**Synaptoneurosome proteome of human primary visual cortex from non-demented controls [1-213 of 6418]**

This sample comes from post-mortem primary visual cortex (Brodmann area 17) of people without dementia. Synaptoneurosomes were prepared from it by filtration and low-speed centrifugation, so both sides of the synapse are retained. Material from several donors was pooled and quantified by isobaric-tag mass spectrometry. The visual cortex stays relatively spared until late in Alzheimer's disease.

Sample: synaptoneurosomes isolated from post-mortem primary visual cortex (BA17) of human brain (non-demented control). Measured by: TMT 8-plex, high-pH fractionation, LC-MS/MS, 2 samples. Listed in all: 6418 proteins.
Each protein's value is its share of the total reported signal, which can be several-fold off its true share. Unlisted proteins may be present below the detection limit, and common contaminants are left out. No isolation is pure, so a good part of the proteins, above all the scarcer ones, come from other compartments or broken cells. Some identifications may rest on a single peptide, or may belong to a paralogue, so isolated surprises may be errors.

| rank | gene | name | share (%) | known location |
| --- | --- | --- | --- | --- |
| 1 | SPTAN1 | Spectrin alpha chain, non-erythrocytic 1 | 0.78 | cytoplasm and cytoskeleton |
| 2 | SPTBN1 | Spectrin beta chain, non-erythrocytic 1 | 0.74 | cytoplasm and cytoskeleton |
| 3 | CNP | 2',3'-cyclic-nucleotide 3'-phosphodiesterase | 0.67 | membrane and melanosome |
| 4 | PLP1 | Myelin proteolipid protein | 0.55 | cell membrane and myelin membrane |
| 5 | TUBA1A | Tubulin alpha-1A chain | 0.54 | cytoplasm and cytoskeleton |
| 6 | STXBP1 | Syntaxin-binding protein 1 | 0.46 | cytoplasm and cytosol |
| 7 | DYNC1H1 | Cytoplasmic dynein 1 heavy chain 1 | 0.46 | cytoplasm and cytoskeleton |
| 8 | PLEC | Plectin | 0.45 | cytoplasm and cytoskeleton |
| 9 | TUBB2A | Tubulin beta-2A chain | 0.44 | cytoplasm and cytoskeleton |
| 10 | ATP1A2 | Sodium/potassium-transporting ATPase subunit alpha-2 | 0.42 | membrane and cell membrane |
| 11 | DPYSL2 | Dihydropyrimidinase-related protein 2 | 0.4 | cytoplasm and cytosol |
| 12 | ANK2 | Ankyrin-2 | 0.4 | cytoplasm and cytoskeleton |
| 13 | MBP | Myelin basic protein | 0.39 | myelin membrane and nucleus |
| 14 | CLTC | Clathrin heavy chain 1 | 0.38 | cytoplasmic vesicle membrane and membrane |
| 15 | ATP1A1 | Sodium/potassium-transporting ATPase subunit alpha-1 | 0.35 | cell membrane and basolateral cell membrane |
| 16 | HSPA8 | Heat shock cognate 71 kDa protein | 0.34 | cytoplasm and melanosome |
| 17 | BASP1 | Brain acid soluble protein 1 | 0.33 | cell membrane and cell projection |
| 18 | ATP5F1A | ATP synthase F(1) complex subunit alpha, mitochondrial | 0.32 | mitochondrion and cell membrane |
| 19 | MAP1B | Microtubule-associated protein 1B | 0.32 | cytoplasm and cytoskeleton |
| 20 | MAP1A | Microtubule-associated protein 1A | 0.3 | cytoplasm and cytoskeleton |
| 21 | YWHAE | 14-3-3 protein epsilon | 0.3 | nucleus and cytoplasm |
| 22 | HK1 | Hexokinase-1 | 0.29 | mitochondrion and cytoplasm |
| 23 | PKM | Pyruvate kinase PKM | 0.28 | cytoplasm and nucleus |
| 24 | DNM1 | Dynamin-1 | 0.28 | cell membrane and membrane |
| 25 | NSF | Vesicle-fusing ATPase | 0.27 | cytoplasm |
| 26 | ANXA6 | Annexin A6 | 0.27 | cytoplasm and melanosome |
| 27 | ATP5F1B | ATP synthase F(1) complex subunit beta, mitochondrial | 0.26 | mitochondrion |
| 28 | NCAM1 | Neural cell adhesion molecule 1 | 0.26 | cell membrane and secreted |
| 29 | CKB | Creatine kinase B-type | 0.26 | cytoplasm and cytosol |
| 30 | HSP90AB1 | Heat shock protein HSP 90-beta | 0.25 | cytoplasm and melanosome |
| 31 | ATP1A3 | Sodium/potassium-transporting ATPase subunit alpha-3 | 0.25 | cell membrane |
| 32 | CALM3/CALM2/CALM1 | Calmodulin-3 | 0.24 | cytoplasm and cytoskeleton |
| 33 | GOT2 | Aspartate aminotransferase, mitochondrial | 0.24 | mitochondrion and cell membrane |
| 34 | GAPDH | Glyceraldehyde-3-phosphate dehydrogenase | 0.23 | cytoplasm and cytosol |
| 35 | HSPA9 | Stress-70 protein, mitochondrial | 0.23 | mitochondrion and nucleus |
| 36 | MAP2 | Microtubule-associated protein 2 | 0.23 | cytoplasm and cytoskeleton |
| 37 | MDH2 | Malate dehydrogenase, mitochondrial | 0.23 | mitochondrion |
| 38 | BSN | Protein bassoon | 0.23 | cytoplasm and presynaptic active zone |
| 39 | ACO2 | Aconitate hydratase, mitochondrial | 0.22 | mitochondrion |
| 40 | SYN1 | Synapsin-1 | 0.21 | synapse and Golgi |
| 41 | GNAO1 | Guanine nucleotide-binding protein G(o) subunit alpha | 0.21 | cell membrane and membrane |
| 42 | ATP2B2 | Plasma membrane calcium-transporting ATPase 2 | 0.21 | cell membrane and synapse |
| 43 | SYNE1 | Nesprin-1 | 0.21 | nucleus and cytoplasm |
| 44 | MYH10 | Myosin-10 | 0.21 | cell projection and lamellipodium |
| 45 | CNTN1 | Contactin-1 | 0.2 | cell membrane |
| 46 | MACF1 | Microtubule-actin cross-linking factor 1, isoforms 1/2/3/4/5 | 0.2 | cytoplasm and cytoskeleton |
| 47 | TUBB4B | Tubulin beta-4B chain | 0.2 | cytoplasm and cytoskeleton |
| 48 | STX1B | Syntaxin-1B | 0.2 | membrane and nucleus |
| 49 | NNT | NAD(P) transhydrogenase, mitochondrial | 0.2 | mitochondrion |
| 50 | PGK1 | Phosphoglycerate kinase 1 | 0.19 | cytoplasm and cytosol |
| 51 | NEFM | Neurofilament medium polypeptide | 0.19 | cytoplasm and cytoskeleton |
| 52 | GFAP | Glial fibrillary acidic protein | 0.19 | cytoplasm |
| 53 | VSNL1 | Visinin-like protein 1 | 0.19 |  |
| 54 | DST | Dystonin | 0.19 | cytoplasm and cytoskeleton |
| 55 | MYO5A | Unconventional myosin-Va | 0.18 |  |
| 56 | AP2A1 | AP-2 complex subunit alpha-1 | 0.18 | cell membrane and membrane |
| 57 | ATP2A2 | Sarcoplasmic/endoplasmic reticulum calcium ATPase 2 | 0.18 | endoplasmic reticulum and sarcoplasmic reticulum membrane |
| 58 | EPB41L3 | Band 4.1-like protein 3 | 0.18 | cytoplasm and cytoskeleton |
| 59 | SYT1 | Synaptotagmin-1 | 0.18 | cytoplasmic vesicle and secretory vesicle membrane |
| 60 | GAP43 | Neuromodulin | 0.18 | cell membrane and cell projection |
| 61 | ATP1B1 | Sodium/potassium-transporting ATPase subunit beta-1 | 0.17 | cell membrane and apical cell membrane |
| 62 | NFASC | Neurofascin | 0.17 | cell membrane and cell junction |
| 63 | GLUD1 | Glutamate dehydrogenase 1, mitochondrial | 0.17 | mitochondrion and endoplasmic reticulum |
| 64 | NDUFS1 | NADH-ubiquinone oxidoreductase 75 kDa subunit, mitochondrial | 0.17 | mitochondrion |
| 65 | SLC25A12 | Electrogenic aspartate/glutamate antiporter SLC25A12, mitochondrial | 0.17 | mitochondrion |
| 66 | HSP90AA1 | Heat shock protein HSP 90-alpha | 0.17 | nucleus and cytoplasm |
| 67 | NEFL | Neurofilament light polypeptide | 0.17 | cell projection and axon |
| 68 | HSPD1 | 60 kDa heat shock protein, mitochondrial | 0.17 | mitochondrion |
| 69 | VDAC1 | Non-selective voltage-gated ion channel VDAC1 | 0.17 | mitochondrion and cell membrane |
| 70 | ALDOA | Fructose-bisphosphate aldolase A | 0.16 | cytoplasm and myofibril |
| 71 | ENO1 | Alpha-enolase | 0.16 | cytoplasm and cell membrane |
| 72 | SNAP25 | Synaptosomal-associated protein 25 | 0.15 | cytoplasm and perinuclear region |
| 73 | IMMT | MICOS complex subunit MIC60 | 0.15 | mitochondrion |
| 74 | TLN2 | Talin-2 | 0.15 | cytoplasm and cell junction |
| 75 | ACTN4 | Alpha-actinin-4 | 0.15 | nucleus and cytoplasm |
| 76 | ATP6V1A | V-type proton ATPase catalytic subunit A | 0.14 | cytoplasm and cytosol |
| 77 | MDH1 | Malate dehydrogenase, cytoplasmic | 0.14 | cytoplasm and cytosol |
| 78 | IDH2 | Isocitrate dehydrogenase [NADP], mitochondrial | 0.14 | mitochondrion |
| 79 | SEPTIN7 | Septin-7 | 0.14 | cytoplasm and chromosome |
| 80 | MYH9 | Myosin-9 | 0.14 | cytoplasm and cytoskeleton |
| 81 | ACTN1 | Alpha-actinin-1 | 0.14 | cytoplasm and cytoskeleton |
| 82 | AP2B1 | AP-2 complex subunit beta | 0.14 | cell membrane and membrane |
| 83 | PLCB1 | 1-phosphatidylinositol 4,5-bisphosphate phosphodiesterase beta-1 | 0.14 | nucleus and cytoplasm |
| 84 | PPIA | Peptidyl-prolyl cis-trans isomerase A | 0.14 | cytoplasm and secreted |
| 85 | GDI1 | Rab GDP dissociation inhibitor alpha | 0.13 | cytoplasm and Golgi |
| 86 | E5KLM1 | Mitochondrial dynamin-like 120 kDa protein | 0.13 |  |
| 87 | PYGB | Glycogen phosphorylase, brain form | 0.13 |  |
| 88 | AARS1 | Alanine--tRNA ligase, cytoplasmic | 0.13 | cytoplasm and nucleus |
| 89 | SLC25A6 | ADP/ATP translocase 3 | 0.13 | mitochondrion and membrane |
| 90 | LDHB | L-lactate dehydrogenase B chain | 0.13 | cytoplasm and mitochondrion |
| 91 | NAPB | Beta-soluble NSF attachment protein | 0.13 | membrane |
| 92 | BIN1 | Myc box-dependent-interacting protein 1 | 0.13 | nucleus and cytoplasm |
| 93 | SH3GL2 | Endophilin-A1 | 0.12 | cytoplasm and membrane |
| 94 | PDHA1 | Pyruvate dehydrogenase E1 component subunit alpha, somatic form, mitochondrial | 0.12 | mitochondrion |
| 95 | ATP6V0A1 | V-type proton ATPase 116 kDa subunit a 1 | 0.12 | cytoplasmic vesicle and clathrin-coated vesicle membrane |
| 96 | YWHAZ | 14-3-3 protein zeta/delta | 0.12 | cytoplasm and melanosome |
| 97 | RTN4 | Reticulon-4 | 0.12 | endoplasmic reticulum and cell membrane |
| 98 | UCHL1 | Ubiquitin carboxyl-terminal hydrolase isozyme L1 | 0.12 | cytoplasm and endoplasmic reticulum |
| 99 | DLD | Dihydrolipoyl dehydrogenase, mitochondrial | 0.12 | mitochondrion and nucleus |
| 100 | CFL1 | Cofilin-1 | 0.12 | nucleus and cytoplasm |
| 101 | PACSIN1 | Protein kinase C and casein kinase substrate in neurons protein 1 | 0.12 | cytoplasm and cell projection |
| 102 | LRPPRC | Leucine-rich PPR motif-containing protein, mitochondrial | 0.12 | mitochondrion and nucleus |
| 103 | B4DVJ0 | Glucose-6-phosphate isomerase | 0.12 |  |
| 104 | PCLO | Protein piccolo | 0.12 | presynaptic active zone |
| 105 | SLC25A3 | Solute carrier family 25 member 3 | 0.12 | mitochondrion |
| 106 | TOMM70 | Mitochondrial import receptor subunit TOM70 | 0.12 | mitochondrion |
| 107 | L1CAM | Neural cell adhesion molecule L1 | 0.12 | cell membrane and cell projection |
| 108 | SPTBN2 | Spectrin beta chain, non-erythrocytic 2 | 0.12 | cytoplasm and cytoskeleton |
| 109 | EPB41L1 | Band 4.1-like protein 1 | 0.11 |  |
| 110 | ROCK2 | Rho-associated protein kinase 2 | 0.11 | cytoplasm and cell membrane |
| 111 | ENO2 | Gamma-enolase | 0.11 | cytoplasm and cell membrane |
| 112 | PFKP | ATP-dependent 6-phosphofructokinase, platelet type | 0.11 | cytoplasm |
| 113 | CAMK2A | Calcium/calmodulin-dependent protein kinase type II subunit alpha | 0.11 | synapse and postsynaptic density |
| 114 | PTPRZ1 | Receptor-type tyrosine-protein phosphatase zeta | 0.11 | cell membrane and secreted |
| 115 | OGDH | 2-oxoglutarate dehydrogenase complex component E1 | 0.11 | mitochondrion and nucleus |
| 116 | FASN | Fatty acid synthase | 0.11 | cytoplasm and melanosome |
| 117 | HSPA12A | Heat shock 70 kDa protein 12A | 0.11 | cytoplasm and nucleus |
| 118 | AKAP12 | A-kinase anchor protein 12 | 0.11 | cytoplasm and cell cortex |
| 119 | ATP6V1B2 | V-type proton ATPase subunit B, brain isoform | 0.11 | apical cell membrane and melanosome |
| 120 | VCP | Transitional endoplasmic reticulum ATPase | 0.11 | cytoplasm and cytosol |
| 121 | SUCLA2 | Succinate--CoA ligase [ADP-forming] subunit beta, mitochondrial | 0.11 | mitochondrion |
| 122 | SLC1A2 | Excitatory amino acid transporter 2 | 0.11 | cell membrane |
| 123 | VCAN | Versican core protein | 0.11 | secreted and extracellular space |
| 124 | HSPA4 | Heat shock 70 kDa protein 4 | 0.11 | cytoplasm |
| 125 | DMXL2 | DmX-like protein 2 | 0.11 | cytoplasmic vesicle and secretory vesicle |
| 126 | TPI1 | Triosephosphate isomerase | 0.11 | cytoplasm |
| 127 | ATP2B4 | Plasma membrane calcium-transporting ATPase 4 | 0.11 | cell membrane and cell projection |
| 128 | VDAC2 | Non-selective voltage-gated ion channel VDAC2 | 0.11 | mitochondrion and membrane |
| 129 | PDHB | Pyruvate dehydrogenase E1 component subunit beta, mitochondrial | 0.11 | mitochondrion |
| 130 | RYR2 | Ryanodine receptor 2 | 0.11 | sarcoplasmic reticulum membrane |
| 131 | HADHA | Trifunctional enzyme subunit alpha, mitochondrial | 0.11 | mitochondrion |
| 132 | UQCRC2 | Cytochrome b-c1 complex subunit 2, mitochondrial | 0.11 | mitochondrion |
| 133 | GNB1 | Guanine nucleotide-binding protein G(I)/G(S)/G(T) subunit beta-1 | 0.11 |  |
| 134 | CNTNAP1 | Contactin-associated protein 1 | 0.1 | membrane and cell junction |
| 135 | GLUL | Glutamine synthetase | 0.1 | cytoplasm and cytosol |
| 136 | DCTN1 | Dynactin subunit 1 | 0.1 | cytoplasm and cytoskeleton |
| 137 | CAMK2G | Calcium/calmodulin-dependent protein kinase type II subunit gamma | 0.1 | sarcoplasmic reticulum membrane |
| 138 | ANK3 | Ankyrin-3 | 0.1 | cytoplasm and cytoskeleton |
| 139 | HSPA2 | Heat shock-related 70 kDa protein 2 | 0.1 | cytoplasm and cytoskeleton |
| 140 | HSPA1B/HSPA1A | Heat shock 70 kDa protein 1B | 0.1 | cytoplasm and cytoskeleton |
| 141 | TNR | Tenascin-R | 0.1 | secreted and extracellular space |
| 142 | ATP5F1C | ATP synthase F(1) complex subunit gamma, mitochondrial | 0.1 | mitochondrion |
| 143 | CKAP5 | Cytoskeleton-associated protein 5 | 0.1 | cytoplasm and cytoskeleton |
| 144 | HBB | Hemoglobin subunit beta | 0.1 |  |
| 145 | CCT8 | T-complex protein 1 subunit theta | 0.1 | cytoplasm and cytoskeleton |
| 146 | MAPT | Microtubule-associated protein tau | 0.099 | cytoplasm and cytosol |
| 147 | IDH3A | Isocitrate dehydrogenase [NAD] subunit alpha, mitochondrial | 0.099 | mitochondrion |
| 148 | AMPH | Amphiphysin | 0.099 | cytoplasmic vesicle and secretory vesicle |
| 149 | MOG | Myelin-oligodendrocyte glycoprotein | 0.099 | cell membrane |
| 150 | MYO18A | Unconventional myosin-XVIIIa | 0.099 | Golgi and cytoplasm |
| 151 | ALDOC | Fructose-bisphosphate aldolase C | 0.099 |  |
| 152 | GLS | Glutaminase kidney isoform, mitochondrial | 0.098 | mitochondrion and cytoplasm |
| 153 | GSN | Gelsolin | 0.098 | cytoplasm and cytoskeleton |
| 154 | MAP6 | Microtubule-associated protein 6 | 0.098 | cytoplasm and cytoskeleton |
| 155 | PEBP1 | Phosphatidylethanolamine-binding protein 1 | 0.098 | cytoplasm |
| 156 | ATP5PD | ATP synthase peripheral stalk subunit d, mitochondrial | 0.097 | mitochondrion |
| 157 | AFG3L2 | Mitochondrial inner membrane m-AAA protease component AFG3L2 | 0.096 | mitochondrion |
| 158 | RPH3A | Rabphilin-3A | 0.096 | cytoplasmic vesicle and secretory vesicle |
| 159 | CANX | Calnexin | 0.096 | endoplasmic reticulum and mitochondrion |
| 160 | ATP6V1E1 | V-type proton ATPase subunit E 1 | 0.095 | apical cell membrane and cytoplasmic vesicle |
| 161 | MYH14 | Myosin-14 | 0.095 |  |
| 162 | ADD2 | Beta-adducin | 0.094 | cytoplasm and cytoskeleton |
| 163 | UBA1 | Ubiquitin-like modifier-activating enzyme 1 | 0.094 | cytoplasm and mitochondrion |
| 164 | NPEPPS | Puromycin-sensitive aminopeptidase | 0.094 | cytoplasm and cytosol |
| 165 | CAND1 | Cullin-associated NEDD8-dissociated protein 1 | 0.094 | cytoplasm and nucleus |
| 166 | RAB1B/RAB1C | Ras-related protein Rab-1B | 0.094 | cytoplasm and membrane |
| 167 | DNM1L | Dynamin-1-like protein | 0.094 | cytoplasm and cytosol |
| 168 | STIP1 | Stress-induced-phosphoprotein 1 | 0.093 | cytoplasm and nucleus |
| 169 | SEPTIN11 | Septin-11 | 0.093 | cytoplasm and cytoskeleton |
| 170 | NCAM2 | Neural cell adhesion molecule 2 | 0.093 | cell membrane |
| 171 | SEPTIN3 | Neuronal-specific septin-3 | 0.092 | cytoplasm and cytoskeleton |
| 172 | CS | Citrate synthase, mitochondrial | 0.092 | mitochondrion |
| 173 | CACNA2D1 | Voltage-dependent calcium channel subunit alpha-2/delta-1 | 0.092 | membrane and cell membrane |
| 174 | ATP2B1 | Plasma membrane calcium-transporting ATPase 1 | 0.092 | cell membrane and basolateral cell membrane |
| 175 | PGAM1 | Phosphoglycerate mutase 1 | 0.092 |  |
| 176 | TKT | Transketolase | 0.092 |  |
| 177 | EHD3 | EH domain-containing protein 3 | 0.091 | recycling endosome membrane and cell membrane |
| 178 | SRCIN1 | SRC kinase signaling inhibitor 1 | 0.091 | cytoplasm and cytoskeleton |
| 179 | SIRPA | Tyrosine-protein phosphatase non-receptor type substrate 1 | 0.091 | membrane |
| 180 | CAMK2B | Calcium/calmodulin-dependent protein kinase type II subunit beta | 0.091 | cytoplasm and cytoskeleton |
| 181 | CTNNA2 | Catenin alpha-2 | 0.091 | cell membrane and cytoplasm |
| 182 | VDAC3 | Non-selective voltage-gated ion channel VDAC3 | 0.091 | mitochondrion and membrane |
| 183 | YWHAG | 14-3-3 protein gamma | 0.089 | cytoplasm and cytosol |
| 184 | UQCRC1 | Cytochrome b-c1 complex subunit 1, mitochondrial | 0.088 | mitochondrion |
| 185 | SEPTIN8 | Septin-8 | 0.088 | cytoplasm and cytoskeleton |
| 186 | FH | Fumarate hydratase, mitochondrial | 0.088 | mitochondrion and cytoplasm |
| 187 | CSRP1 | Cysteine and glycine-rich protein 1 | 0.088 | nucleus |
| 188 | SYNJ1 | Synaptojanin-1 | 0.087 | cytoplasm and perinuclear region |
| 189 | SLC25A11 | Mitochondrial 2-oxoglutarate/malate carrier protein | 0.087 | mitochondrion |
| 190 | QDPR | Dihydropteridine reductase | 0.087 |  |
| 191 | PRDX1 | Peroxiredoxin-1 | 0.087 | cytoplasm and melanosome |
| 192 | OXCT1 | Succinyl-CoA:3-ketoacid coenzyme A transferase 1, mitochondrial | 0.087 | mitochondrion |
| 193 | LRP1 | Prolow-density lipoprotein receptor-related protein 1 | 0.086 | cell membrane and membrane |
| 194 | SEPTIN5 | Septin-5 | 0.086 | cytoplasm and cytoskeleton |
| 195 | PSD3 | PH and SEC7 domain-containing protein 3 | 0.086 | cell membrane and cell projection |
| 196 | COX4I1 | Cytochrome c oxidase subunit 4 isoform 1, mitochondrial | 0.086 | mitochondrion |
| 197 | ALDH2 | Aldehyde dehydrogenase, mitochondrial | 0.085 | mitochondrion |
| 198 | EEF2 | Elongation factor 2 | 0.085 | cytoplasm and nucleus |
| 199 | SLC1A3 | Excitatory amino acid transporter 1 | 0.084 | cell membrane |
| 200 | A8K7B7 | cDNA FLJ56133, highly similar to Serine/threonine-protein phosphatase 2A 65 kDa regulatory subunit A alpha isoform | 0.084 |  |
| 201 | PLXNA4 | Plexin-A4 | 0.084 | cell membrane |
| 202 | KIF21A | Kinesin-like protein KIF21A | 0.083 | cytoplasm and cytoskeleton |
| 203 | HSPH1 | Heat shock protein 105 kDa | 0.083 | cytoplasm |
| 204 | CAMKV | CaM kinase-like vesicle-associated protein | 0.083 | cell membrane and cytoplasmic vesicle membrane |
| 205 | KIF5C | Kinesin heavy chain isoform 5C | 0.083 | cytoplasm and cytoskeleton |
| 206 | HSPA5 | Endoplasmic reticulum chaperone BiP | 0.082 | endoplasmic reticulum and melanosome |
| 207 | CADPS | Calcium-dependent secretion activator 1 | 0.082 | synapse and cytoplasmic vesicle |
| 208 | DPP6 | A-type potassium channel modulatory protein DPP6 | 0.082 | cell membrane |
| 209 | ATP6V1C1 | V-type proton ATPase subunit C 1 | 0.081 | cytoplasmic vesicle and secretory vesicle |
| 210 | CTNNB1 | Catenin beta-1 | 0.081 | cytoplasm and nucleus |
| 211 | ACAT1 | Acetyl-CoA acetyltransferase, mitochondrial | 0.081 | mitochondrion |
| 212 | SDHA | Succinate dehydrogenase [ubiquinone] flavoprotein subunit, mitochondrial | 0.081 | mitochondrion |
| 213 | ATP5PO | ATP synthase peripheral stalk subunit OSCP, mitochondrial | 0.081 | mitochondrion |

Spectrins, tubulins and other cytoskeletal proteins lead the list, and presynaptic proteins such as syntaxin-binding protein 1, syntaxin-1B, synapsin-1 and bassoon follow among the most abundant. The myelin components CNP, PLP1 and MBP are prominent, so this is a crude synaptic fraction with substantial myelin carry-over rather than pure synapses. The sodium pump subunits ATP1A1, ATP1A2 and ATP1A3 and the plasma membrane calcium pump ATP2B2 point to the abundant neuronal and glial membranes in the preparation.